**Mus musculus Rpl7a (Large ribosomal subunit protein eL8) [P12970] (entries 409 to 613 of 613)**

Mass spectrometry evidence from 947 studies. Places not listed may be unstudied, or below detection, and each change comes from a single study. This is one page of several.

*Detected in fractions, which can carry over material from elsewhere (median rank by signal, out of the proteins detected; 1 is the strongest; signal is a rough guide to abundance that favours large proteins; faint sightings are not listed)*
- RAW264.7 cells, extracellular vesicles  no. 63 of 930 (1 study)
- adipocytes, extracellular vesicles  no. 98 of 1800 (1 study)
- small intestinal epithelial cells, membranes  no. 190 of 6400 (1 study)
- liver, nucleus  no. 130 of 2800 (1 study)
- brain, pericentric heterochromatin  no. 130 of 2800 (1 study)
- placenta, extracellular vesicles  no. 86 of 1200 (1 study)
- cerebral cortex, cytosol  no. 240 of 8200 (1 study)
- tail tendon, soluble fraction  no. 130 of 2600 (1 study)
- liver, post-nuclear supernatant  no. 170 of 3800 (1 study)
- epiblast stem cells, chromatin  no. 170 of 4000 (1 study)
- C2C12 cells, nucleus  no. 210 of 5800 (1 study)
- primary hepatocytes, culture medium  no. 150 of 2900 (1 study)
- liver, membranes  no. 170 of 3500 (1 study)
- T-cell blasts, exosomes  no. 160 of 3100 (1 study)
- embryonic stem cells, chromatin  no. 170 of 3400 (6 studies, 26 to 240)
- embryonic stem cells, nucleus  no. 190 of 4200 (3 studies, 22 to 270)
- Neuro-2a cells, insoluble fraction  no. 85 of 800 (1 study)
- pancreatic cancer cell lines, culture medium  no. 78 of 650 (1 study)
- bone marrow, membranes  no. 280 of 8500 (1 study)
- embryonic fibroblasts, membranes  no. 190 of 3700 (1 study)
- 4T1 cells, extracellular vesicles  no. 110 of 1100 (1 study)
- early differentiated embryonic stem cells, chromatin  no. 220 of 4200 (1 study)
- cortical neurons, membranes  no. 150 of 1900 (1 study)
- dermal microvascular endothelial cells, extracellular vesicles  no. 200 of 3300 (1 study)
- brain, nucleus  no. 190 of 3100 (1 study)
- inferior colliculus, synaptosome-enriched P2 fraction  no. 240 of 4700 (1 study)
- C2C12 myotubes, culture medium  no. 120 of 1200 (1 study)
- T-cell blasts, T-cell immunological synaptosomes  no. 210 of 3300 (1 study)
- bone marrow neutrophils, neutrophil extracellular traps  no. 250 of 4600 (1 study)
- pancreas, soluble fraction  no. 230 of 4000 (1 study)
- hippocampus, cytosol  no. 330 of 7800 (1 study)
- splenic dendritic cells, plasma membrane  no. 140 of 1400 (1 study)
- liver, nuclear extract  no. 310 of 6500 (1 study)
- liver, cytoplasm  no. 320 of 6600 (1 study)
- iKras PDAC cells, OOPS organic phase  no. 200 of 2600 (1 study)
- primary myoblasts, cytoplasm  no. 250 of 3800 (1 study)
- K7M2 cells, extracellular vesicles  no. 110 of 700 (1 study)
- tail tendon, high salt/SDS extract  no. 140 of 1100 (1 study)
- brain microvessels, microvascular fragments  no. 400 of 9100 (1 study)
- brain, RNA-bound proteins (XRNAX)  no. 110 of 670 (1 study)
- B16-F10 cells, extracellular vesicles  no. 160 of 1400 (2 studies, 120 to 200)
- pachytene/diplotene/diakinesis spermatocytes, chromatin  no. 190 of 2000 (1 study)
- pancreas, extracellular matrix  no. 61 of 200 (1 study)
- lens, membranes  no. 79 of 330 (1 study)
- brown adipocytes, mitochondria  no. 270 of 3200 (1 study)
- iKras PDAC cells, RNA-bound proteins (OOPS interface)  no. 220 of 2200 (1 study)
- E0771 LM2 cells, plasma membrane  no. 280 of 3300 (1 study)
- SCLC cells, extracellular vesicles  no. 240 of 2300 (1 study)
- 4T1 cells, big extracellular vesicles  no. 130 of 620 (1 study)
- brain endothelial cells, extracellular vesicles  no. 370 of 4900 (1 study)
- spleen, integral membranes  no. 250 of 2200 (1 study)
- retina photoreceptor segments, photoreceptor segments  no. 300 of 3000 (1 study)
- liver, mitochondria  no. 250 of 2100 (6 studies, 160 to 390)
- hepatocytes, culture medium  no. 210 of 1400 (1 study)
- gonadal white adipocytes, culture medium  no. 500 of 6900 (1 study)
- liver, pericentric heterochromatin  no. 280 of 2100 (1 study)
- spinal cord, insoluble fraction  no. 380 of 3800 (1 study)
- embryonic stem cells, nuclear extract  no. 360 of 3200 (2 studies, 240 to 470)
- 3T3-J2 fibroblasts, culture medium  no. 210 of 1100 (1 study)
- 8661 pancreatic cancer cells, culture medium  no. 330 of 2600 (1 study)
- primary hepatocytes, insoluble fraction  no. 310 of 2200 (1 study)
- intestinal organoids, mitochondria  no. 350 of 2700 (1 study)
- bone marrow neutrophils, neutrophil extracellular traps (Mus musculus with SFTS virus)  no. 440 of 4200 (1 study)
- embryonic fibroblasts, chromatin gradient fraction 2  no. 300 of 1900 (1 study)
- intestine, integral membranes  no. 300 of 1900 (1 study)
- retina, membranes  no. 450 of 4200 (1 study)
- cytotoxic T cells, extracellular vesicles  no. 280 of 1500 (1 study)
- brown adipose tissue, mitochondria  no. 480 of 4300 (1 study)
- prostate dorsolateral lobe, extracellular matrix  no. 250 of 1200 (1 study)
- hippocampus, autophagic vesicles  no. 320 of 1800 (1 study)
- heart left ventricle, soluble fraction  no. 460 of 3800 (1 study)
- cultured cancer cell lines, extracellular vesicles  no. 280 of 1400 (1 study)
- cerebral cortex, synaptic fraction  no. 310 of 1700 (1 study)
- 9091 pancreatic cancer cells, culture medium  no. 400 of 2700 (1 study)
- blood plasma, extracellular vesicles  no. 300 of 1500 (1 study)
- forebrain excitatory neurons, nucleus  no. 360 of 2100 (1 study)
- MIN6 cells, extracellular vesicles  no. 260 of 1100 (1 study)
- urinary bladder, integral membranes  no. 340 of 1800 (1 study)
- RAW264.7 cells, phagosomes  no. 430 of 2800 (1 study)
- B16-F1 cells, extracellular vesicles  no. 320 of 1500 (1 study)
- bone marrow-derived macrophages, culture medium  no. 290 of 1200 (1 study)
- astrocytes, culture medium  no. 490 of 3400 (1 study)
- retina outer nuclear layer, outer nuclear layer  no. 470 of 3200 (1 study)
- hippocampus, soluble fraction  no. 330 of 1500 (1 study)
- TKE2 cells, extracellular vesicles  no. 310 of 1200 (1 study)
- Tm1 cells, culture medium  no. 280 of 940 (1 study)
- embryonic fibroblasts, cytoplasm  no. 410 of 2000 (1 study)
- B16-F1R2 cells, extracellular vesicles  no. 360 of 1500 (1 study)
- hippocampus, synaptic membranes  no. 500 of 2900 (1 study)
- heart, membranes  no. 580 of 3800 (2 studies, 460 to 690)
- embryonic fibroblasts, chromatin gradient fraction 4  no. 410 of 1900 (1 study)
- brain endothelial cells, culture medium  no. 430 of 2000 (1 study)
- cerebral cortex, synaptosomes  no. 780 of 6400 (2 studies, 550 to 1000)
- brain, mitochondria  no. 480 of 2400 (1 study)
- heart, mitochondria  no. 410 of 1700 (4 studies, 300 to 620)
- dental epithelium, nucleus  no. 450 of 2000 (1 study)
- kidney, nuclear extract  no. 870 of 7200 (1 study)
- kidney, extracted fraction  no. 500 of 2300 (1 study)
- hippocampus, synaptosomes  no. 740 of 4900 (4 studies, 390 to 1200)
- lung, nuclear extract  no. 940 of 7400 (1 study)
- prefrontal cortex, synaptic membranes  no. 620 of 3100 (1 study)
- lung, extracellular vesicles  no. 580 of 2600 (1 study)
- cerebellum, synaptic membranes  no. 640 of 3000 (1 study)
- skeletal muscle, insoluble fraction  no. 490 of 1800 (1 study)
- striatum, synaptic membranes  no. 650 of 3000 (1 study)
- brain and spinal cord, myelin  no. 800 of 4400 (1 study)
- brain, membranes  no. 750 of 3900 (3 studies, 650 to 870)
- MC38 cells, culture medium  no. 510 of 1800 (1 study)
- liver, extracellular matrix  no. 690 of 2800 (1 study)
- cortical cultures, culture medium  no. 660 of 2500 (1 study)
- hippocampus, P2 membrane fraction  no. 770 of 2900 (1 study)
- skeletal muscle, soluble fraction  no. 840 of 3100 (1 study)
- brain, synaptoneurosomes  no. 1000 of 4300 (1 study)
- gastrocnemius muscle, soluble fraction  no. 1100 of 4300 (1 study)
- striatum, synaptosomes  no. 1600 of 7800 (1 study)

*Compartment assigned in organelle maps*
- ribosome  kidney, liver, tibialis anterior muscle

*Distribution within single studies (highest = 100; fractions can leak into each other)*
- blastocyst 100, morula 22, germinal vesicle oocytes 5, metaphase II oocytes 4, down to 1-cell embryo 3
- liver 100, kidney 47, brain 32
- thymus 100, spleen 73, lung 51, kidney 16
- blastocyst 100, morula 52, 8-cell embryo 36, MII oocytes 24, down to late 2-cell embryo 16
- skeletal muscle 100, muscle-tendon junction 60, tendon 36
- liver 100, kidney 52, brain 33
- bone marrow 100, spleen 90, liver 61, stomach 46, down to skeletal muscle 18
- paw skin 100, dorsal root ganglion 64, dorsal spinal cord 21, sciatic nerve 13
- fractions of neural stem cells: cytosol 100, whole 54, nucleus 19
- fractions of 4T1 cells: 2800 g pellet 100, small extracellular vesicles 66, large extracellular vesicles 46, blebbisomes 12, down to motile vesicles 1

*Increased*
- 8-cell embryo vs 4-cell embryo — mouse oocytes and preimplantation embryos — 2.1× (n=3)
- high-fat diet vs normal chow diet — aorta arch of adult male Ldlr-/- mice — 1.8× (n=5)
- LPS + IL-4 stimulation vs naive — primary B cells from mouse lymph nodes, activated in culture — 2× (n=3)
- activated vs naive — primary B cells from mouse lymph nodes — 3.3× (n=3)
- LPS and IL-4 (24 h) vs naive — CD19+ B cells sorted from lymph nodes of adult C57BL/6 mice — 2.2× (n=3)
- TLR9 ligand added vs none, in wild-type B cells stimulated with anti-IgM and anti-CD40 — splenic CD23+ B cells from mice, purified and stimulated in vitro — 1.3× (n=4)
- TLR9 ligand added vs none, in Rock1 knockout B cells stimulated with anti-IgM and anti-CD40 — splenic CD23+ B cells from mice, purified and stimulated in vitro — 1.4× (n=4)
- anti-CD40 + IL-4 (40 h) vs naive — B cells purified from lymph nodes of adult C57BL/6 mice — 1.8× (n=3)
- anti-IgM (40 h) vs naive — B cells purified from lymph nodes of adult C57BL/6 mice — 2.1× (n=3)
- anti-IgM + anti-CD40 (40 h) vs naive — B cells purified from lymph nodes of adult C57BL/6 mice — 2.1× (n=3)
- anti-IgM + anti-CD40 + IL-4 (40 h) vs naive — B cells purified from lymph nodes of adult C57BL/6 mice — 2.2× (n=3)
- anti-IgM + IL-4 (40 h) vs naive — B cells purified from lymph nodes of adult C57BL/6 mice — 2.1× (n=3)
- blastocyst vs full-grown oocyte — blastocysts from C57BL/6J female x PWK/PhJ male mice, cultured in vitro from 8-cell embryos vs full-grown oocytes of C57BL/6J female mice — 4.3× (n=2)
- PGN4.9 nanoadjuvant vs no nanoadjuvant, in IL-4-polarised macrophages — bone marrow-derived macrophages from C57BL/6 mice differentiated in culture with M-CSF — 1.8× (n=3)
- Candida albicans infection (5 days) vs PBS injection — flow-sorted bone marrow neutrophils of adult mice — 1.7× (n=3)
- unstable plaque vs healthy plaque-free artery — carotid artery and aortic vessel segments of ApoE-/- C57BL/6J mice on a high-fat diet after tandem stenosis surgery — 2.1× (n=8)
- 24 h anti-CD3/CD28 activation vs resting, wild type — naive CD4 T cells sorted from lymph nodes of mice — 1.9× (n=3)
- Cstb knockout vs wild type — cerebellar synaptosomes of postnatal day 14 mice — 1.7× (n=5)
- neonatal vs normal-hearing adult — cochleae of male BALB/c mice vs cochleae of adult male BALB/c mice — 3.6× (n=3)
- DSS colitis day 38 vs healthy — decellularized extracellular matrix of colon from mice — 2.1× (n=5)
- DSS colitis day 80 vs healthy — decellularized extracellular matrix of colon from mice — 3.1× (n=5)
- lysolecithin lesion at 7 dpi vs no injection — corpus callosum of mice — quantified only in 7 dpi (n=4)
- RAPIDASH eluate vs sucrose cushion pellet — ribosome-associated proteins enriched by RAPIDASH from mouse E14 embryonic stem cells vs ribosome-containing sucrose cushion pellet from mouse E14 embryonic stem cells — 1.6× (n=3)
- medium from Atg7 knockout adipocytes vs medium from wild type adipocytes, both on high-fat diet — medium conditioned for 24 h by gonadal white adipose tissue adipocytes from high-fat-diet-fed mice — 1.7× (n=4)
- heterozygous Chchd10 mutant knock-in vs wild type — heart tissue of mice — 1.4× (n=4)
- wild-type Citrobacter rodentium infection vs uninfected — intestinal epithelial cells isolated from the colon of mice — 1.4× (n=2)
- high-fat diet vs normal chow diet — liver of adult male C57BL/6J mice — 1.7× (n=2)
- Nedd4-2 conditional knockout vs control, both on vehicle food — lungs of adult mice with doxycycline-inducible Nedd4-2 deletion in lung epithelial cells and littermate controls — 1.5× (n=8)
- 4F mini-oocytes (day 21) vs in vivo fully grown oocytes — oocyte-like cells (mini-oocytes) induced in culture from mouse embryonic stem cells vs fully grown oocytes collected from ovaries of mice — 1.5× (n=3)
- morula vs 8-cell embryo — mouse oocytes and pre-implantation embryos, zona pellucida removed — quantified only in Morula (n=2)
- 24 h activation with anti-CD3/CD28 vs resting, young mice — naive CD4+ T cells purified from spleens of mice — 2× (n=3)
- cycloheximide vs control — mouse NIH/3T3 fibroblasts — 1.7× (n=4)
- 24 h 2D culture of primary hepatocytes vs whole liver — primary hepatocytes isolated from liver of adult male C57BL/6NTac mice and 2D-cultured vs liver of adult male C57BL/6NTac mice — 9.3× (n=8)
- repeated LPS stimulation (LPS-tolerant) vs single LPS stimulation — serum-free culture medium (secretome) of mouse RAW264.7 macrophages — 2.4× (n=4)
- Pkp2 conditional knockout vs control — right ventricle of mice — 1.3× (n=5)
- Tmem232 knockout vs wild type — sperm from the cauda epididymis of 8-week-old male mice — 1.5× (n=3)
- activated (CD11a-positive) vs control (CD11a-negative) CD4+ T cells, in P2rx7 knockout mice — flow-sorted splenic CD4+ T cells from Plasmodium chabaudi-infected mice at day 6 of infection — 1.5× (n=3)

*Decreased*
- trametinib plus nintedanib (3 days) vs untreated — secreted proteins in concentrated culture supernatant of mouse 9091 pancreatic cancer cells — 1.6× (n=3)
- obese vs lean mice, ultracentrifugation-isolated AdEVs — adipocyte-derived extracellular vesicles from epididymal white adipose tissue of male C57BL/6J mice, isolated by ultracentrifugation — 1.6× (n=4)
- M1 polarisation vs M0, wild-type macrophages — conditioned medium (secretome) of cultured wild-type mouse bone marrow-derived macrophages — 3.3× (n=4)
- 4 weeks vs 1 week of age — brain of C57BL/6J mice — 1.7× (n=9)
- 12 weeks high-fat diet vs chow diet, in wild type — brown adipose tissue of mice — 1.3× (n=4)
- ZNG1 mutant vs wild type, both with Beng50 — cultured mouse cells with mutant ZNG1 vs cultured mouse cells with wild-type ZNG1 — 2× (n=4)
- Lonp1 siRNA knockdown vs non-targeting siRNA, both in Clpp knockout cells — immortalized mouse embryonic fibroblasts — 1.6× (n=3)
- 2i + LIF medium vs serum + LIF medium — chromatin purified by SPACE from 46C mouse embryonic stem cells — 1.8× (n=2)
- Lrrc58 siRNA B vs scramble siRNA — primary hepatocytes isolated from mouse liver, cultured — 1.3× (n=5)
- hypoxia (10% O2) 24 h vs normoxia — mouse HL-1 cardiomyocyte cells — 1.6× (n=3)
- hypoxia (10% O2) 48 h vs normoxia — mouse HL-1 cardiomyocyte cells — 1.7× (n=3)
- day 4 neutrophils vs day 0 progenitors, control cells — neutrophils differentiated from mouse Hoxb8 cells for 4 days vs mouse Hoxb8 cell-derived progenitors, before differentiation — 2.5× (n=3)
- postnatal day 30 vs postnatal day 1, wild type — whole lenses of postnatal day 30 C57BL/6J mice vs whole lenses of postnatal day 1 C57BL/6J mice — 1.4× (n=3)
- hepatocyte-specific Atg7 knockout vs control — cytoplasmic fraction of livers from 3-month-old C57BL/6 mice — 1.6×
- high-fat diet vs normal chow diet — liver of mice — 1.5× (n=8)
- 450 mOsm/l medium vs 350 mOsm/l control, both at 37 °C — quiescent primary lung fibroblasts from mice, grown to confluence in culture — 1.4× (n=2)
- day 21 vs day 7 of osteogenic differentiation — matrix vesicles isolated from extracellular matrix of MC3T3-E1 mouse osteoblast cultures — 6.5× (n=3)
- E15.5 vs E14 — neocortex lysate of CD-1 mice — 2.2× (n=3)
- Maea conditional knockout vs wild type — sorted blood reticulocytes of mice — 1.3× (n=3)
- p300/CBP double knockout (day 5) vs wild type — tibialis anterior skeletal muscle of adult mice — 1.4× (n=3)
- old vs young — back skin of mice — 1.4× (n=4)

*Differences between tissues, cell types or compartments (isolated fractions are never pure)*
- big EVs vs small EVs — Mus musculus 4T1 cells — 1.8× lower (n=3)
- MoVes vs small EVs — extracellular vesicles from mouse 4T1 breast cancer cells — 47× lower (n=3)
- MoVes vs large EVs — extracellular vesicles from mouse 4T1 breast cancer cells — 43× lower (n=3)
- brain capillary fraction vs whole brain lysate — Mus musculus — 1.8× higher (n=4)
- GFP-positive interneurons vs GFP-negative cells, both from sham mice — Mus musculus — 1.5× higher (n=6)
- dorsal spinal cord vs dorsal root ganglia — Mus musculus — 2.9× lower (n=6)
- crypt region (Paneth cell-enriched) vs smooth muscle — laser-capture microdissected regions of mouse small intestine — 2.9× higher (n=3)
- kidney vs brain — Mus musculus — 1.4× higher (n=2)
- kidney vs brain — Mus musculus — 1.5× higher (n=2)
- kidney vs liver, ZT4 — Mus musculus nuclear extract — 2.8× lower (n=3)
- kidney vs liver, ZT7 — Mus musculus nuclear extract — 4.2× lower (n=3)
- liver vs kidney — Mus musculus — 1.4× higher (n=4)
- liver vs brain — Mus musculus — 3.1× higher (n=2)
- liver vs brain — Mus musculus — 3× higher (n=2)
- lung vs kidney — Mus musculus — 2.8× higher (n=3)
- lung vs liver — Mus musculus membranes — 1.6× lower (n=3)
- lung vs liver, ZT7 — Mus musculus nuclear extract — 7.1× lower (n=3)
- nucleus vs whole cell input — mouse neural stem cells — 2.8× lower (n=4)
- nucleus vs cytosol — mouse neural stem cells — 5.4× lower (n=4)
- outer nuclear layer vs photoreceptor segments, in control mice — Mus musculus — 1.8× lower (n=6)
- tendon vs central muscle — soleus muscle of mice, dissected into parts — 3.3× lower (n=4)